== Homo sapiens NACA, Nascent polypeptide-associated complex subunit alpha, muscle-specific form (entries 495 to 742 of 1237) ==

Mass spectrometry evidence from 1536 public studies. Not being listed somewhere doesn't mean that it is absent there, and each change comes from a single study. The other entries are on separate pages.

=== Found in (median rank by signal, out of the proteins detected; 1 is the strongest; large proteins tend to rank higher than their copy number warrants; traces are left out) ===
• monocytes [no. 580 of 2900 (4 studies, 460 to 1000)]
• low-density neutrophils [no. 620 of 3200 (1 study)]
• oral squamous cell carcinoma tissue [no. 450 of 1700 (1 study)]
• sputum [no. 460 of 1800 (1 study)]
• SaOS-2 cells [no. 910 of 7000 (1 study)]
• middle temporal gyrus [no. 620 of 3200 (1 study)]
• coronary artery smooth muscle cells [no. 660 of 3600 (2 studies, 600 to 710)]
• alveolar type 2 epithelial cells [no. 560 of 2600 (1 study)]
• OMM2.3 cells [no. 630 of 3300 (1 study)]
• RPMI-8226 cells [no. 860 of 6200 (2 studies, 480 to 1200)]
• bronchial epithelial cells [no. 670 of 3700 (3 studies, 550 to 1000)]
• NBL-S cells [no. 690 of 3900 (1 study)]
• HCCLM3 cells [no. 850 of 5800 (1 study)]
• T2 cells [no. 770 of 4700 (1 study)]
• neural retina [no. 320 of 810 (1 study)]
• anus [no. 570 of 2600 (1 study)]
• BEAS-2B cells [no. 570 of 2500 (3 studies, 120 to 2300)]
• Huh7 cells (Homo sapiens with Severe acute respiratory syndrome coronavirus 2) [no. 870 of 5900 (2 studies, 310 to 1400)]
• breast [no. 740 of 4200 (4 studies, 640 to 990)]
• Kasumi-1 cells [no. 760 of 4500 (3 studies, 580 to 1000)]
• monocyte-derived macrophages [no. 750 of 4300 (7 studies, 460 to 1000)]
• saliva (microbial community with Homo sapiens) [no. 380 of 1100 (1 study)]
• pancreatic duct-like organoids [no. 820 of 5200 (2 studies, 720 to 920)]
• ACH-3P cells [no. 590 of 2600 (1 study)]
• HEK293T cells (Homo sapiens with Human immunodeficiency virus 1) [no. 350 of 890 (1 study)]
• iPSC-derived cardioids [no. 790 of 4600 (1 study)]
• A549-hACE2 cells [no. 960 of 6700 (1 study)]
• upper respiratory tract swabs (Homo sapiens with Severe acute respiratory syndrome coronavirus 2) [no. 410 of 1200 (1 study)]
• Calu-3 cells [no. 1000 of 7400 (2 studies, 200 to 1800)]
• intestinal epithelial cell monolayers [no. 870 of 5500 (1 study)]
• small airway [no. 600 of 2600 (1 study)]
• dermal microvascular endothelial cells [no. 960 of 6700 (2 studies, 280 to 1600)]
• neural stem cell spheroids [no. 610 of 2600 (1 study)]
• subplate [no. 340 of 830 (1 study)]
• kidney tubular epithelial cells [no. 1100 of 9200 (1 study)]
• myoblasts (Homo sapiens with Zika virus) [no. 680 of 3300 (1 study)]
• high-grade glioma [no. 700 of 3500 (2 studies, 510 to 880)]
• SiHa cells (Homo sapiens with Human papillomavirus type 16) [no. 750 of 3900 (1 study)]
• glioblastoma stem cells [no. 650 of 2900 (2 studies, 410 to 880)]
• iPSC-derived skeletal muscle cells [no. 410 of 1200 (1 study)]
• striatum [no. 350 of 840 (1 study)]
• prostate tumor xenograft [no. 470 of 1500 (1 study)]
• bladder cancer cell lines [no. 840 of 4900 (1 study)]
• Mast97 cells [no. 1100 of 8700 (1 study)]
• cerebellar white matter [no. 360 of 890 (1 study)]
• MRC-5 cells [no. 720 of 3500 (3 studies, 180 to 1500)]
• QBI-293 cells [no. 1000 of 7000 (1 study)]
• Huh7 cells (Homo sapiens with SARS coronavirus) [no. 980 of 6500 (1 study)]
• tear fluid and conjunctival cells [no. 410 of 1100 (1 study)]
• bronchial epithelial cells (Homo sapiens with Severe acute respiratory syndrome-related coronavirus) [no. 910 of 5400 (1 study)]
• iPSC-derived myoblasts [no. 930 of 5700 (1 study)]
• MKN45 cells [no. 610 of 2400 (1 study)]
• muscle-tendon tissue [no. 680 of 3000 (1 study)]
• A549 cells (Homo sapiens with Simian adenovirus Y25 with Severe acute respiratory syndrome coronavirus 2) [no. 990 of 6400 (1 study)]
• naive pluripotent stem cells [no. 810 of 4300 (1 study)]
• epidermal keratinocytes [no. 670 of 2900 (3 studies, 220 to 700)]
• skin [no. 610 of 2400 (12 studies, middle half 500 to 680)]
• A549 cells (Homo sapiens with Human adenovirus C serotype 5) [no. 930 of 5600 (1 study)]
• SNU-475 cells [no. 400 of 1000 (1 study)]
• SW480 and SW620 cells [no. 750 of 3700 (1 study)]
• HFFF-TERT fibroblasts (Homo sapiens with human cytomegalovirus) [no. 950 of 5800 (1 study)]
• medulla-derived Silk-Ovarioids [no. 300 of 580 (1 study)]
• HFFF-TERT fibroblasts (Homo sapiens with Vaccinia virus) [no. 1000 of 6900 (2 studies, 890 to 1200)]
• KM12 cells [no. 940 of 5500 (2 studies, 320 to 1600)]
• A549-hACE2 cells (Homo sapiens with Severe acute respiratory syndrome coronavirus 2) [no. 1000 of 6700 (1 study)]
• ileum [no. 750 of 3500 (1 study)]
• spinal cord [no. 360 of 820 (1 study)]
• KMS-34 cells [no. 870 of 4700 (1 study)]
• conventional CD4+ T cells [no. 700 of 3000 (1 study)]
• cortical plate [no. 650 of 2600 (1 study)]
• gingival epithelial cells [no. 440 of 1100 (1 study)]
• HK-2 cells [no. 880 of 4600 (2 studies, 360 to 1400)]
• fibroblasts (Homo sapiens with Murine respirovirus) [no. 1100 of 7300 (1 study)]
• MSTO-211H spheroids [no. 250 of 360 (1 study)]
• peripheral blood leukocytes [no. 830 of 4100 (1 study)]
• bronchial epithelial cells (Homo sapiens with Severe acute respiratory syndrome coronavirus 2) [no. 960 of 5400 (1 study)]
• cortex-derived Silk-Ovarioids [no. 310 of 580 (1 study)]
• CD3+ T cells [no. 730 of 3100 (1 study)]
• breast lobules [no. 400 of 900 (1 study)]
• breast tumor [no. 870 of 4400 (6 studies, 380 to 2400)]
• embryoid bodies [no. 910 of 4700 (1 study)]
• OKF6/TERT1 cells [no. 850 of 4100 (1 study)]
• fibroblasts (Homo sapiens with Human betaherpesvirus 5) [no. 1100 of 6900 (1 study)]
• MAST109 cells [no. 1200 of 8700 (1 study)]
• cancer-associated fibroblasts [no. 1100 of 6700 (2 studies)]
• lung tumor [no. 910 of 4700 (5 studies, 440 to 1400)]
• BeWo b30 cells [no. 840 of 4000 (1 study)]
• HFFF-TERT fibroblasts [no. 1100 of 6900 (2 studies, 910 to 1300)]
• spleen [no. 760 of 3200 (1 study)]
• lymph node [no. 600 of 2000 (1 study)]
• thyroid [no. 610 of 2000 (2 studies, 590 to 630)]
• AML blasts [no. 960 of 5000 (1 study)]
• olfactory mucosa [no. 790 of 3300 (1 study)]
• bone marrow stromal cells [no. 720 of 2800 (2 studies, 570 to 880)]
• hTERT RPE-1 cells [no. 1200 of 7100 (3 studies, 200 to 1400)]
• HSMM-C3 cells [no. 880 of 4100 (1 study)]
• HEK293T cells (Homo sapiens with Human immunodeficiency virus 2) [no. 390 of 810 (1 study)]
• WM-266-4 cells [no. 680 of 2500 (1 study)]
• cartilage chondrocytes [no. 760 of 3100 (1 study)]
• MD55A3 cells [no. 1200 of 7700 (1 study)]
• retina [no. 880 of 4100 (2 studies, 820 to 940)]
• hepatic stellate cells [no. 1100 of 6400 (1 study)]
• lung airway cells [no. 530 of 1500 (1 study)]
• myocardium [no. 730 of 2800 (1 study)]
• UPMM3 cells [no. 780 of 3200 (1 study)]
• peripheral blood AML blasts [no. 1000 of 5500 (1 study)]
• prostate [no. 700 of 2500 (3 studies, 520 to 1100)]
• NCI-H660 cells [no. 1400 of 9500 (1 study)]
• mitral valve [no. 760 of 3000 (1 study)]
• C-28/I2 cells [no. 860 of 3800 (1 study)]
• gingival crevicular fluid (Homo sapiens with microbial community) [no. 700 of 2500 (1 study)]
• NALM-6 cells [no. 1300 of 8100 (1 study)]
• chronic lymphocytic leukemia cells [no. 880 of 3800 (3 studies, 640 to 900)]
• saliva [no. 410 of 820 (3 studies, 310 to 570)]
• skeletal muscle myotubes [no. 830 of 3400 (2 studies, 670 to 990)]
• regulatory T cells [no. 800 of 3100 (1 study)]
• colon [no. 750 of 2700 (7 studies, 510 to 1900)]
• iPS cells [no. 890 of 3800 (4 studies, 170 to 1200)]
• blood serum [no. 530 of 1300 (1 study)]
• appendix [no. 650 of 2000 (1 study)]
• ReN-derived astrocytes [no. 700 of 2300 (1 study)]
• HepaRG cells [no. 680 of 2200 (3 studies, 530 to 840)]
• U1 cells (Homo sapiens with Human immunodeficiency virus 1) [no. 1200 of 6400 (1 study)]
• primary hepatocytes [no. 1000 of 4900 (3 studies, 720 to 1200)]
• sonicate fluid [no. 760 of 2700 (1 study)]
• bone marrow mesenchymal stromal cells [no. 1000 of 4800 (2 studies, 500 to 1500)]
• 92-1 cells [no. 790 of 2900 (1 study)]
• KCNR cells [no. 1400 of 8700 (1 study)]
• pericytes (Homo sapiens with Human immunodeficiency virus 1 with Severe acute respiratory syndrome coronavirus 2) [no. 1200 of 6500 (1 study)]
• tonsil [no. 880 of 3600 (2 studies, 500 to 1300)]
• cardiac microtissue [no. 850 of 3300 (1 study)]
• ARPE-19 cells [no. 1200 of 6600 (2 studies, 900 to 1500)]
• bone marrow plasma cells [no. 1000 of 4900 (2 studies, 550 to 1500)]
• RH36 cells [no. 970 of 4300 (1 study)]
• vagina (microbial community with Homo sapiens) [no. 340 of 520 (1 study)]
• brain [no. 1000 of 4900 (4 studies, 620 to 1500)]
• femoral artery [no. 910 of 3600 (1 study)]
• cancer cell lines [no. 1300 of 6900 (2 studies, 930 to 1600)]
• stem cell-derived islets [no. 1000 of 4700 (1 study)]
• cultured adipocytes [no. 1200 of 6000 (1 study)]
• pancreatic islets [no. 1000 of 4700 (3 studies, 730 to 1100)]
• cortical organoids [no. 1100 of 4800 (5 studies, 540 to 1900)]
• UPMM2 cells [no. 830 of 3000 (1 study)]
• liver microtissues [no. 550 of 1300 (1 study)]
• ascending colon [no. 730 of 2300 (1 study)]
• Huh7 cells (Homo sapiens with MERS coronavirus) [no. 1300 of 6900 (1 study)]
• placenta [no. 620 of 1600 (3 studies, 480 to 790)]
• pluripotent stem cell-derived neurons [no. 990 of 4100 (1 study)]
• bone marrow mesenchymal stem cells [no. 980 of 4000 (3 studies, 660 to 2100)]
• podocytes [no. 800 of 2700 (2 studies, 460 to 1100)]
• LX-2 cells [no. 1300 of 7300 (2 studies, 390 to 2300)]
• colon mucosa [no. 950 of 3700 (4 studies, 860 to 1200)]
• liver [no. 1100 of 4700 (21 studies, middle half 830 to 1500)]
• fibroblastic foci [no. 700 of 2000 (2 studies, 680 to 720)]
• HCC38 cells [no. 490 of 960 (1 study)]
• placenta barrier model [no. 1300 of 7000 (1 study)]
• exocrine pancreas parenchyma [no. 780 of 2500 (1 study)]
• dermal interstitial fluid [no. 560 of 1300 (1 study)]
• AML cells [no. 1200 of 5800 (4 studies, 360 to 3700)]
• mature scar [no. 600 of 1400 (1 study)]
• subcutaneous adipose tissue [no. 1000 of 3900 (3 studies, 580 to 1100)]
• UPMD2 cells [no. 900 of 3200 (1 study)]
• leukemic stem/progenitor cells [no. 1400 of 7800 (1 study)]
• right atrial appendage [no. 1000 of 3900 (1 study)]
• SF188 cells [no. 860 of 2800 (1 study)]
• A-498 cells [no. 1400 of 7400 (1 study)]
• PEO1 cells [no. 1300 of 6300 (1 study)]
• pericytes (Homo sapiens with Severe acute respiratory syndrome coronavirus 2) [no. 1300 of 6500 (1 study)]
• mobilized peripheral blood CD34+ cells [no. 1500 of 8300 (1 study)]
• SGBS preadipocytes [no. 850 of 2600 (1 study)]
• anterior lens capsule [no. 1200 of 5500 (1 study)]
• blood platelets [no. 950 of 3200 (3 studies, 520 to 2600)]
• paraganglioma [no. 980 of 3500 (1 study)]
• craniopharyngioma [no. 1000 of 3600 (1 study)]
• colon submucosa/wall [no. 920 of 3000 (1 study)]
• cerebellar cortex [no. 570 of 1100 (2 studies, 320 to 820)]
• iPSC-derived astrocytes [no. 1400 of 6800 (4 studies, 270 to 2500)]
• pericytes [no. 1400 of 6500 (1 study)]
• brainstem [no. 1100 of 4000 (1 study)]
• Caki-2 cells [no. 510 of 910 (1 study)]
• meningioma [no. 690 of 1600 (2 studies, 640 to 730)]
• C3A cells [no. 1000 of 3400 (1 study)]
• N/TERT-1 keratinocytes [no. 1400 of 6900 (1 study)]
• Ishikawa cells [no. 1300 of 5400 (2 studies, 240 to 2300)]
• glioblastoma tumor [no. 980 of 3100 (1 study)]
• brown adipocytes [no. 970 of 3100 (1 study)]
• acute myeloid leukemia cells [no. 1200 of 4300 (1 study)]
• SW1710 cells [no. 880 of 2500 (1 study)]
• T-ALL cells [no. 1500 of 7500 (1 study)]
• MRC-5 cells (Homo sapiens with Simian adenovirus Y25 with Severe acute respiratory syndrome coronavirus 2) [no. 1400 of 5900 (1 study)]
• SNU-C5 cells [no. 1600 of 8000 (1 study)]
• carotid atherosclerotic plaque [no. 1200 of 4400 (1 study)]
• thoracic aorta [no. 1500 of 6800 (1 study)]
• endometrial stromal cells [no. 640 of 1300 (1 study)]
• left ventricle myocardium [no. 950 of 2700 (2 studies, 850 to 1000)]
• lung alveoli [no. 740 of 1700 (1 study)]
• iPSC-derived midbrain dopaminergic neurons [no. 1500 of 6800 (2 studies, 710 to 2300)]
• RT-112 cells [no. 920 of 2600 (1 study)]
• kidney [no. 950 of 2700 (8 studies, middle half 770 to 1200)]
• peripheral blood mononuclear cells [no. 1400 of 5900 (5 studies, 400 to 2800)]
• motor cortex [no. 1000 of 3000 (1 study)]
• HFFF-TERT fibroblasts (Homo sapiens with Human betaherpesvirus 5) [no. 1500 of 7000 (2 studies, 1000 to 2000)]
• pancreas [no. 1100 of 3600 (6 studies, 99 to 2600)]
• bronchoalveolar lavage fluid [no. 790 of 1800 (3 studies, 560 to 1000)]
• LNCaP-abl cells [no. 800 of 1900 (1 study)]
• internal thoracic artery endothelial cells [no. 1000 of 3000 (1 study)]
• differentiated SH-SY5Y cells [no. 670 of 1300 (1 study)]
• maternal-fetal contact region [no. 640 of 1200 (1 study)]
• BT-549 cells [no. 1400 of 5900 (4 studies, 430 to 2700)]
• testis [no. 1400 of 5700 (1 study)]
• liver spheroids [no. 1100 of 3700 (2 studies, 840 to 1400)]
• monocytes (Homo sapiens with Zika virus) [no. 1000 of 2800 (1 study)]
• ovarian clear cell carcinoma cells [no. 1500 of 6100 (1 study)]
• SNU-C5 cells (Homo sapiens with Escherichia coli) [no. 1800 of 9100 (1 study)]
• GP2d cells [no. 1500 of 6200 (1 study)]
• WI-38 cells [no. 950 of 2500 (1 study)]
• nasal epithelium ALI culture (Homo sapiens with Severe acute respiratory syndrome coronavirus 2) [no. 1300 of 4300 (1 study)]
• nasal secretions [no. 720 of 1400 (1 study)]
• hepatocyte spheroids [no. 1100 of 3200 (3 studies, 750 to 1600)]
• HaCaT cells (Homo sapiens with Human alphaherpesvirus 1) [no. 1500 of 5800 (1 study)]
• MDA-MB-435 cells [no. 870 of 2000 (1 study)]
• follicular fluid [no. 610 of 980 (1 study)]
• nasal epithelium ALI culture [no. 1300 of 4300 (1 study)]
• induced neurons [no. 1700 of 7600 (3 studies, 1000 to 2700)]
• foreskin fibroblasts [no. 1100 of 3000 (3 studies, 330 to 4800)]
• low-grade serous ovarian cancer cells [no. 1100 of 3400 (1 study)]
• hepatocytes [no. 1200 of 3500 (7 studies, 740 to 1700)]
• surgical drain fluid [no. 810 of 1700 (1 study)]
• infrarenal aorta [no. 950 of 2300 (1 study)]
• skeletal muscle organoids [no. 600 of 920 (1 study)]
• amnion [no. 910 of 2100 (1 study)]
• SupT1 cells [no. 950 of 2300 (1 study)]
• astrocytes (Homo sapiens with Human immunodeficiency virus 1 with Severe acute respiratory syndrome coronavirus 2) [no. 1500 of 5600 (1 study)]
• astrocytes (Homo sapiens with Severe acute respiratory syndrome coronavirus 2) [no. 1500 of 5600 (1 study)]
• NB1 cells [no. 1800 of 8300 (2 studies, 1800 to 1900)]
• iPSC-derived astrocytes (Homo sapiens with JC polyomavirus) [no. 1800 of 7600 (1 study)]
• sperm [no. 1200 of 3800 (4 studies, 650 to 2800)]
• cervical squamous cell carcinoma cells [no. 1600 of 6300 (1 study)]
• brainstem organoids [no. 1100 of 3000 (1 study)]
• macrophages [no. 1200 of 3600 (2 studies, 810 to 1700)]
• NP/inner annulus fibrosus [no. 660 of 990 (1 study)]
• jejunal enteroids [no. 1700 of 6700 (1 study)]
• right ventricle myocardium [no. 1100 of 2600 (1 study)]
• skin tumor [no. 1700 of 6500 (1 study)]
• tear fluid [no. 1100 of 2700 (6 studies, 810 to 1600)]
• cerebral cortex [no. 1600 of 5500 (5 studies, 250 to 2500)]
• lung [no. 1200 of 3100 (7 studies, 810 to 1900)]
• NUGC-4 cells [no. 1000 of 2300 (1 study)]